PARP1-GFP interactome versus GFP-NLS in UV-C-irradiated human U2OS cells

PARP1 detects DNA damage and builds poly(ADP-ribose) chains that recruit repair proteins; this experiment asks which proteins it binds after UV-C irradiation (20 J/m2, harvested 1 h later). PARP1-GFP stably expressed in U2OS cells was pulled down with GFP-binding beads and compared with nuclear-targeted GFP from equally irradiated cells.

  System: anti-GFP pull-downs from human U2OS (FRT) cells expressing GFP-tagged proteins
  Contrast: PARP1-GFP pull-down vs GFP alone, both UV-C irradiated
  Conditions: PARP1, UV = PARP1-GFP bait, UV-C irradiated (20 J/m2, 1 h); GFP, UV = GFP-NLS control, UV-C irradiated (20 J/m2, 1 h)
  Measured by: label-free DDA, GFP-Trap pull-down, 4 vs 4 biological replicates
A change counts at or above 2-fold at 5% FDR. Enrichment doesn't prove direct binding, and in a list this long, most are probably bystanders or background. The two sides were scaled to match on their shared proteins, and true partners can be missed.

Of 646 proteins compared, 151 were enriched.

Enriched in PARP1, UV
{"Symbol": "PARP1", "Protein": "Poly [ADP-ribose] polymerase 1", "Fold change": "26000x", "Consistent replicates": "4/4", "q": "8e-08"}
{"Symbol": "LIG3", "Protein": "DNA ligase 3", "Fold change": "3800x", "Consistent replicates": "4/4", "q": "1e-07"}
{"Symbol": "APTX", "Protein": "Aprataxin", "Fold change": "450x", "Consistent replicates": "4/4", "q": "2e-07"}
{"Symbol": "POLB", "Protein": "DNA polymerase beta", "Fold change": "450x", "Consistent replicates": "4/4", "q": "7e-06"}
{"Symbol": "RPL19", "Protein": "Large ribosomal subunit protein eL19", "Fold change": "200x", "Consistent replicates": "4/4", "q": "3e-06"}
{"Symbol": "MACROH2A1", "Protein": "Core histone macro-H2A.1", "Fold change": "150x", "Consistent replicates": "4/4", "q": "1e-07"}
{"Symbol": "YBX1", "Protein": "Y-box-binding protein 1", "Fold change": "130x", "Consistent replicates": "4/4", "q": "3e-09"}
{"Symbol": "RPL26", "Protein": "Large ribosomal subunit protein uL24", "Fold change": "120x", "Consistent replicates": "4/4", "q": "3e-08"}
{"Symbol": "RPL10/RPL10L", "Protein": "Large ribosomal subunit protein uL16", "Fold change": "120x", "Consistent replicates": "4/4", "q": "1e-06"}
{"Symbol": "RPS15", "Protein": "Small ribosomal subunit protein uS19", "Fold change": "120x", "Consistent replicates": "4/4", "q": "5e-08"}
{"Symbol": "RPL3", "Protein": "Large ribosomal subunit protein uL3", "Fold change": "110x", "Consistent replicates": "4/4", "q": "1e-06"}
{"Symbol": "RPL10A", "Protein": "Large ribosomal subunit protein uL1", "Fold change": "110x", "Consistent replicates": "4/4", "q": "2e-07"}
{"Symbol": "RPS9", "Protein": "Small ribosomal subunit protein uS4", "Fold change": "110x", "Consistent replicates": "4/4", "q": "2e-07"}
{"Symbol": "RPL18A", "Protein": "Large ribosomal subunit protein eL20", "Fold change": "100x", "Consistent replicates": "4/4", "q": "2e-06"}
{"Symbol": "RPL35A", "Protein": "Large ribosomal subunit protein eL33", "Fold change": "97x", "Consistent replicates": "4/4", "q": "4e-05"}
{"Symbol": "RPS23", "Protein": "Small ribosomal subunit protein uS12", "Fold change": "94x", "Consistent replicates": "4/4", "q": "7e-07"}
{"Symbol": "RPL24", "Protein": "Large ribosomal subunit protein eL24", "Fold change": "93x", "Consistent replicates": "4/4", "q": "3e-06"}
{"Symbol": "RPL23A", "Protein": "Large ribosomal subunit protein uL23", "Fold change": "92x", "Consistent replicates": "4/4", "q": "9e-07"}
{"Symbol": "RPL6", "Protein": "Large ribosomal subunit protein eL6", "Fold change": "89x", "Consistent replicates": "4/4", "q": "1e-06"}
{"Symbol": "RPS16", "Protein": "Small ribosomal subunit protein uS9", "Fold change": "75x", "Consistent replicates": "4/4", "q": "4e-08"}
{"Symbol": "RPL8", "Protein": "Large ribosomal subunit protein uL2", "Fold change": "72x", "Consistent replicates": "4/4", "q": "3e-07"}
{"Symbol": "RPL18", "Protein": "Large ribosomal subunit protein eL18", "Fold change": "69x", "Consistent replicates": "4/4", "q": "1e-06"}
{"Symbol": "RPS19", "Protein": "Small ribosomal subunit protein eS19", "Fold change": "69x", "Consistent replicates": "4/4", "q": "9e-07"}
{"Symbol": "RPL12", "Protein": "Large ribosomal subunit protein uL11", "Fold change": "65x", "Consistent replicates": "4/4", "q": "7e-07"}
{"Symbol": "RPL4", "Protein": "Large ribosomal subunit protein uL4", "Fold change": "60x", "Consistent replicates": "4/4", "q": "8e-08"}
{"Symbol": "RPL13", "Protein": "Large ribosomal subunit protein eL13", "Fold change": "58x", "Consistent replicates": "4/4", "q": "2e-06"}
{"Symbol": "RPL15", "Protein": "Large ribosomal subunit protein eL15", "Fold change": "54x", "Consistent replicates": "4/4", "q": "3e-07"}
{"Symbol": "RPS13", "Protein": "Small ribosomal subunit protein uS15", "Fold change": "54x", "Consistent replicates": "4/4", "q": "1e-06"}
{"Symbol": "RPL14", "Protein": "Large ribosomal subunit protein eL14", "Fold change": "54x", "Consistent replicates": "4/4", "q": "5e-06"}
{"Symbol": "RPL7A", "Protein": "Large ribosomal subunit protein eL8", "Fold change": "54x", "Consistent replicates": "4/4", "q": "6e-05"}
{"Symbol": "RPL31", "Protein": "Large ribosomal subunit protein eL31", "Fold change": "53x", "Consistent replicates": "4/4", "q": "6e-07"}
{"Symbol": "RPL27", "Protein": "Large ribosomal subunit protein eL27", "Fold change": "51x", "Consistent replicates": "4/4", "q": "1e-06"}
{"Symbol": "RPS8", "Protein": "Small ribosomal subunit protein eS8", "Fold change": "49x", "Consistent replicates": "4/4", "q": "8e-07"}
{"Symbol": "XRCC6", "Protein": "X-ray repair cross-complementing protein 6", "Fold change": "49x", "Consistent replicates": "4/4", "q": "3e-07"}
{"Symbol": "RPS10/RPS10P5", "Protein": "Small ribosomal subunit protein eS10", "Fold change": "49x", "Consistent replicates": "4/4", "q": "6e-05"}
{"Symbol": "RPS5", "Protein": "Small ribosomal subunit protein uS7", "Fold change": "48x", "Consistent replicates": "4/4", "q": "6e-09"}
{"Symbol": "RPS18", "Protein": "Small ribosomal subunit protein uS13", "Fold change": "44x", "Consistent replicates": "4/4", "q": "4e-08"}
{"Symbol": "POGZ", "Protein": "Pogo transposable element with ZNF domain", "Fold change": "43x", "Consistent replicates": "4/4", "q": "1e-06"}
{"Symbol": "RPS3", "Protein": "Small ribosomal subunit protein uS3", "Fold change": "43x", "Consistent replicates": "4/4", "q": "4e-08"}
{"Symbol": "RPS14", "Protein": "Small ribosomal subunit protein uS11", "Fold change": "41x", "Consistent replicates": "4/4", "q": "5e-08"}
{"Symbol": "RPL17", "Protein": "Large ribosomal subunit protein uL22", "Fold change": "40x", "Consistent replicates": "4/4", "q": "2e-06"}
{"Symbol": "RPS6", "Protein": "Small ribosomal subunit protein eS6", "Fold change": "39x", "Consistent replicates": "4/4", "q": "5e-06"}
{"Symbol": "RPS25", "Protein": "Small ribosomal subunit protein eS25", "Fold change": "38x", "Consistent replicates": "4/4", "q": "1e-07"}
{"Symbol": "RPLP0/RPLP0P6", "Protein": "Large ribosomal subunit protein uL10", "Fold change": "38x", "Consistent replicates": "4/4", "q": "6e-05"}
{"Symbol": "RPS12", "Protein": "Small ribosomal subunit protein eS12", "Fold change": "36x", "Consistent replicates": "4/4", "q": "8e-08"}
{"Symbol": "RPS24", "Protein": "Small ribosomal subunit protein eS24", "Fold change": "36x", "Consistent replicates": "4/4", "q": "3e-07"}
{"Symbol": "RPS4X/RPS4Y1", "Protein": "Small ribosomal subunit protein eS4, X isoform", "Fold change": "35x", "Consistent replicates": "4/4", "q": "5e-08"}
{"Symbol": "RPLP2", "Protein": "Large ribosomal subunit protein P2", "Fold change": "34x", "Consistent replicates": "4/4", "q": 0.0002}
{"Symbol": "SET/SETSIP", "Protein": "Protein SET", "Fold change": "32x", "Consistent replicates": "4/4", "q": "5e-08"}
{"Symbol": "ILF3", "Protein": "Interleukin enhancer-binding factor 3", "Fold change": "32x", "Consistent replicates": "4/4", "q": 0.0001}
{"Symbol": "RPS3A", "Protein": "Small ribosomal subunit protein eS1", "Fold change": "30x", "Consistent replicates": "4/4", "q": "2e-07"}
{"Symbol": "RPS26/RPS26P11", "Protein": "Small ribosomal subunit protein eS26", "Fold change": "29x", "Consistent replicates": "4/4", "q": "2e-05"}
{"Symbol": "NCL", "Protein": "Nucleolin", "Fold change": "28x", "Consistent replicates": "4/4", "q": "6e-05"}
{"Symbol": "RPL7", "Protein": "Large ribosomal subunit protein uL30", "Fold change": "26x", "Consistent replicates": "4/4", "q": "4e-06"}
{"Symbol": "PNN", "Protein": "Pinin", "Fold change": "26x", "Consistent replicates": "4/4", "q": "3e-07"}
{"Symbol": "DHX9", "Protein": "ATP-dependent RNA helicase A", "Fold change": "26x", "Consistent replicates": "4/4", "q": "5e-05"}
{"Symbol": "H2AZ2/H2AZ1", "Protein": "Histone H2A.V", "Fold change": "24x", "Consistent replicates": "4/4", "q": "8e-07"}
{"Symbol": "HNRNPC", "Protein": "Heterogeneous nuclear ribonucleoproteins C1/C2", "Fold change": "23x", "Consistent replicates": "4/4", "q": "3e-06"}
{"Symbol": "RNF114", "Protein": "E3 ubiquitin-protein ligase RNF114", "Fold change": "22x", "Consistent replicates": "4/4", "q": "3e-06"}
{"Symbol": "HNRNPU", "Protein": "Heterogeneous nuclear ribonucleoprotein U", "Fold change": "17x", "Consistent replicates": "4/4", "q": "1e-06"}
{"Symbol": "H3C15/H3-4/H3C1", "Protein": "Histone H3.2", "Fold change": "17x", "Consistent replicates": "4/4", "q": "6e-09"}
{"Symbol": "RPS2", "Protein": "Small ribosomal subunit protein uS5", "Fold change": "16x", "Consistent replicates": "4/4", "q": 0.0006}
{"Symbol": "H2BC14/H2BC15/H2BC9/…", "Protein": "Histone H2B type 1-M", "Fold change": "15x", "Consistent replicates": "4/4", "q": "6e-09"}
{"Symbol": "H4C1", "Protein": "Histone H4", "Fold change": "14x", "Consistent replicates": "4/4", "q": "5e-08"}
{"Symbol": "RPL11", "Protein": "Large ribosomal subunit protein uL5", "Fold change": "14x", "Consistent replicates": "4/4", "q": "1e-07"}
{"Symbol": "CHD1L", "Protein": "Chromodomain-helicase-DNA-binding protein 1-like", "Fold change": "14x", "Consistent replicates": "4/4", "q": 0.0006}
{"Symbol": "RBMX", "Protein": "RNA-binding motif protein, X chromosome", "Fold change": "14x", "Consistent replicates": "4/4", "q": "8e-08"}
{"Symbol": "H2AC18/H2AC20", "Protein": "Histone H2A type 2-A", "Fold change": "13x", "Consistent replicates": "4/4", "q": "8e-08"}
{"Symbol": "H2BC21/H2BC3/H2BC17/…", "Protein": "Histone H2B type 2-E", "Fold change": "13x", "Consistent replicates": "4/4", "q": "1e-05"}
{"Symbol": "HNRNPR", "Protein": "Heterogeneous nuclear ribonucleoprotein R", "Fold change": "12x", "Consistent replicates": "4/4", "q": "5e-07"}
{"Symbol": "RALY", "Protein": "RNA-binding protein Raly", "Fold change": "12x", "Consistent replicates": "4/4", "q": "9e-05"}
{"Symbol": "H1-1", "Protein": "Histone H1.1", "Fold change": "12x", "Consistent replicates": "4/4", "q": 0.0003}
{"Symbol": "SMARCA5", "Protein": "SWI/SNF-related matrix-associated actin-dependent regulator of chromatin subfamily A member 5", "Fold change": "11x", "Consistent replicates": "4/4", "q": "1e-06"}
{"Symbol": "EIF4A3", "Protein": "Eukaryotic initiation factor 4A-III", "Fold change": "11x", "Consistent replicates": "4/4", "q": 0.0003}
{"Symbol": "RPSA", "Protein": "Small ribosomal subunit protein uS2", "Fold change": "10x", "Consistent replicates": "4/4", "q": "1e-07"}
{"Symbol": "RPL23", "Protein": "Large ribosomal subunit protein uL14", "Fold change": "8.8x", "Consistent replicates": "4/4", "q": "5e-06"}
{"Symbol": "H1-10", "Protein": "Histone H1.10", "Fold change": "8.6x", "Consistent replicates": "4/4", "q": 0.0002}
{"Symbol": "RPS20", "Protein": "Small ribosomal subunit protein uS10", "Fold change": "7.8x", "Consistent replicates": "4/4", "q": "3e-08"}
{"Symbol": "MAGOHB/MAGOH", "Protein": "Protein mago nashi homolog 2", "Fold change": "7.5x", "Consistent replicates": "4/4", "q": 0.0001}
{"Symbol": "H1-2", "Protein": "Histone H1.2", "Fold change": "7x", "Consistent replicates": "4/4", "q": "4e-05"}
{"Symbol": "ZNF384", "Protein": "Zinc finger protein 384", "Fold change": "6.6x", "Consistent replicates": "4/4", "q": 0.0005}
{"Symbol": "NPM1", "Protein": "Nucleophosmin", "Fold change": "6.4x", "Consistent replicates": "4/4", "q": "1e-06"}
{"Symbol": "PIP5K1A", "Protein": "Phosphatidylinositol 4-phosphate 5-kinase type-1 alpha", "Fold change": "6x", "Consistent replicates": "4/4", "q": "2e-05"}
{"Symbol": "IMPDH2", "Protein": "Inosine-5'-monophosphate dehydrogenase 2", "Fold change": "5.8x", "Consistent replicates": "4/4", "q": "2e-05"}
{"Symbol": "CHD4", "Protein": "Chromodomain-helicase-DNA-binding protein 4", "Fold change": "5.6x", "Consistent replicates": "4/4", "q": 0.0006}
{"Symbol": "THRAP3", "Protein": "Thyroid hormone receptor-associated protein 3", "Fold change": "5.4x", "Consistent replicates": "4/4", "q": 0.008}
{"Symbol": "HDGFL2", "Protein": "Hepatoma-derived growth factor-related protein 2", "Fold change": "4.6x", "Consistent replicates": "4/4", "q": 0.0007}
{"Symbol": "CBX3", "Protein": "Chromobox protein homolog 3", "Fold change": "4.1x", "Consistent replicates": "4/4", "q": "2e-06"}
{"Symbol": "HNRNPA2B1", "Protein": "Heterogeneous nuclear ribonucleoproteins A2/B1", "Fold change": "3.9x", "Consistent replicates": "4/4", "q": 0.0001}
{"Symbol": "CHAMP1", "Protein": "Chromosome alignment-maintaining phosphoprotein 1", "Fold change": "3.7x", "Consistent replicates": "4/4", "q": 0.0001}
{"Symbol": "ILF2", "Protein": "Interleukin enhancer-binding factor 2", "Fold change": "3.6x", "Consistent replicates": "4/4", "q": "6e-05"}
{"Symbol": "SRSF10", "Protein": "Serine/arginine-rich splicing factor 10", "Fold change": "3.4x", "Consistent replicates": "4/4", "q": 0.0005}
{"Symbol": "SYNCRIP", "Protein": "Heterogeneous nuclear ribonucleoprotein Q", "Fold change": "3.3x", "Consistent replicates": "4/4", "q": 0.0006}
{"Symbol": "SAFB/SAFB2", "Protein": "Scaffold attachment factor B1", "Fold change": "3.3x", "Consistent replicates": "4/4", "q": 0.002}
{"Symbol": "DAP3", "Protein": "Small ribosomal subunit protein mS29", "Fold change": "3.3x", "Consistent replicates": "4/4", "q": 0.0004}
{"Symbol": "RPL30", "Protein": "Large ribosomal subunit protein eL30", "Fold change": "3.3x", "Consistent replicates": "4/4", "q": "2e-05"}
{"Symbol": "RRP12", "Protein": "RRP12-like protein", "Fold change": "3.3x", "Consistent replicates": "4/4", "q": 0.001}
{"Symbol": "H2AX", "Protein": "Histone H2AX", "Fold change": "3.2x", "Consistent replicates": "4/4", "q": 0.05}
{"Symbol": "DDB1", "Protein": "DNA damage-binding protein 1", "Fold change": "3x", "Consistent replicates": "4/4", "q": 0.0002}
{"Symbol": "CCDC9B", "Protein": "Coiled-coil domain-containing protein 9B", "Fold change": "3x", "Consistent replicates": "3/3", "q": 0.007}
{"Symbol": "RFC3", "Protein": "Replication factor C subunit 3", "Fold change": "2.8x", "Consistent replicates": "4/4", "q": 0.002}
{"Symbol": "SRSF3", "Protein": "Serine/arginine-rich splicing factor 3", "Fold change": "2.8x", "Consistent replicates": "4/4", "q": 0.007}
{"Symbol": "SNRPD2", "Protein": "Small nuclear ribonucleoprotein Sm D2", "Fold change": "2.8x", "Consistent replicates": "4/4", "q": 0.001}
{"Symbol": "HNRNPD", "Protein": "Heterogeneous nuclear ribonucleoprotein D0", "Fold change": "2.7x", "Consistent replicates": "3/3", "q": 0.004}
{"Symbol": "PRPF19", "Protein": "Pre-mRNA-processing factor 19", "Fold change": "2.7x", "Consistent replicates": "4/4", "q": 0.0008}
{"Symbol": "TRIM28", "Protein": "Transcription intermediary factor 1-beta", "Fold change": "2.7x", "Consistent replicates": "4/4", "q": 0.002}
{"Symbol": "MRPS22", "Protein": "Small ribosomal subunit protein mS22", "Fold change": "2.7x", "Consistent replicates": "4/4", "q": 0.0005}
{"Symbol": "RPS27L", "Protein": "Ribosomal protein eS27-like", "Fold change": "2.6x", "Consistent replicates": "4/4", "q": 0.0002}
{"Symbol": "STAU1", "Protein": "Double-stranded RNA-binding protein Staufen homolog 1", "Fold change": "2.5x", "Consistent replicates": "4/4", "q": 0.01}
{"Symbol": "PGAM5", "Protein": "Serine/threonine-protein phosphatase PGAM5, mitochondrial", "Fold change": "2.4x", "Consistent replicates": "4/4", "q": 0.0008}
{"Symbol": "UPP1", "Protein": "Uridine phosphorylase 1", "Fold change": "2.4x", "Consistent replicates": "4/4", "q": "1e-05"}
{"Symbol": "ZFR", "Protein": "Zinc finger RNA-binding protein", "Fold change": "2.3x", "Consistent replicates": "4/4", "q": "6e-05"}
{"Symbol": "MRPS35", "Protein": "Small ribosomal subunit protein mS35", "Fold change": "2.3x", "Consistent replicates": "4/4", "q": 0.02}
{"Symbol": "HDAC2", "Protein": "Histone deacetylase 2", "Fold change": "2.1x", "Consistent replicates": "4/4", "q": 0.003}
{"Symbol": "HNRNPA3", "Protein": "Heterogeneous nuclear ribonucleoprotein A3", "Fold change": "2.1x", "Consistent replicates": "4/4", "q": 0.005}
{"Symbol": "UBC", "Protein": "Polyubiquitin-C", "Fold change": "2.1x", "Consistent replicates": "4/4", "q": 0.0009}
{"Symbol": "RFC1", "Protein": "Replication factor C subunit 1", "Fold change": "2.1x", "Consistent replicates": "4/4", "q": 0.001}
{"Symbol": "RBBP4", "Protein": "Histone-binding protein RBBP4", "Fold change": "2.1x", "Consistent replicates": "4/4", "q": 0.009}
{"Symbol": "RBM39", "Protein": "RNA-binding protein 39", "Fold change": "2x", "Consistent replicates": "4/4", "q": 0.0001}

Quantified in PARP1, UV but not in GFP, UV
{"Symbol": "PNKP", "Description": "Bifunctional polynucleotide phosphatase/kinase", "Replicates detected": "4/4"}
{"Symbol": "RPS28", "Description": "Small ribosomal subunit protein eS28", "Replicates detected": "4/4"}
{"Symbol": "RPL35", "Description": "Large ribosomal subunit protein uL29", "Replicates detected": "4/4"}
{"Symbol": "TDP1", "Description": "Tyrosyl-DNA phosphodiesterase 1", "Replicates detected": "4/4"}
{"Symbol": "RPL32", "Description": "Large ribosomal subunit protein eL32", "Replicates detected": "4/4"}
{"Symbol": "RPL5", "Description": "Large ribosomal subunit protein uL18", "Replicates detected": "4/4"}
{"Symbol": "RPL27A", "Description": "Large ribosomal subunit protein uL15", "Replicates detected": "4/4"}
{"Symbol": "RPL9", "Description": "Large ribosomal subunit protein uL6", "Replicates detected": "4/4"}
{"Symbol": "XRCC5", "Description": "X-ray repair cross-complementing protein 5", "Replicates detected": "4/4"}
{"Symbol": "PELP1", "Description": "Proline-, glutamic acid- and leucine-rich protein 1", "Replicates detected": "4/4"}
{"Symbol": "PARP2", "Description": "Poly [ADP-ribose] polymerase 2", "Replicates detected": "4/4"}
{"Symbol": "MCM7", "Description": "DNA replication licensing factor MCM7", "Replicates detected": "4/4"}
{"Symbol": "SUPT16H", "Description": "FACT complex subunit SPT16", "Replicates detected": "4/4"}
{"Symbol": "RPL36A/RPL36AL", "Description": "Large ribosomal subunit protein eL42", "Replicates detected": "4/4"}
{"Symbol": "LAS1L", "Description": "Ribosomal biogenesis protein LAS1L", "Replicates detected": "4/4"}
{"Symbol": "RPL37A", "Description": "Large ribosomal subunit protein eL43", "Replicates detected": "4/4"}
{"Symbol": "RPL36", "Description": "Large ribosomal subunit protein eL36", "Replicates detected": "4/4"}
{"Symbol": "SSRP1", "Description": "FACT complex subunit SSRP1", "Replicates detected": "4/4"}
{"Symbol": "TRA2B", "Description": "Transformer-2 protein homolog beta", "Replicates detected": "4/4"}
{"Symbol": "WDR18", "Description": "WD repeat-containing protein 18", "Replicates detected": "4/4"}
{"Symbol": "TIMELESS", "Description": "Protein timeless homolog", "Replicates detected": "4/4"}
{"Symbol": "TEX10", "Description": "Testis-expressed protein 10", "Replicates detected": "4/4"}
{"Symbol": "ANP32B", "Description": "Acidic leucine-rich nuclear phosphoprotein 32 family member B", "Replicates detected": "4/4"}
{"Symbol": "RNPS1", "Description": "RNA-binding protein with serine-rich domain 1", "Replicates detected": "4/4"}
{"Symbol": "CDK11B/CDK11A", "Description": "Cyclin-dependent kinase 11B", "Replicates detected": "4/4"}
{"Symbol": "L1RE1", "Description": "LINE-1 retrotransposable element ORF1 protein", "Replicates detected": "4/4"}
{"Symbol": "SAP18", "Description": "Histone deacetylase complex subunit SAP18", "Replicates detected": "4/4"}
{"Symbol": "HNRNPUL2", "Description": "Heterogeneous nuclear ribonucleoprotein U-like protein 2", "Replicates detected": "4/4"}
{"Symbol": "CBX1", "Description": "Chromobox protein homolog 1", "Replicates detected": "4/4"}
{"Symbol": "MACROH2A2", "Description": "Core histone macro-H2A.2", "Replicates detected": "4/4"}
{"Symbol": "SLTM", "Description": "SAFB-like transcription modulator", "Replicates detected": "4/4"}
{"Symbol": "MCM6", "Description": "DNA replication licensing factor MCM6", "Replicates detected": "4/4"}

The single-strand break repair machinery dominates: LIG3, DNA polymerase beta, aprataxin, PNKP and TDP1. PARP2, the FACT subunit SPT16, macroH2A1 and the Ku subunit XRCC5 also co-purify. Cytoplasmic ribosomal proteins show very large enrichments, which likely overstate any specific association.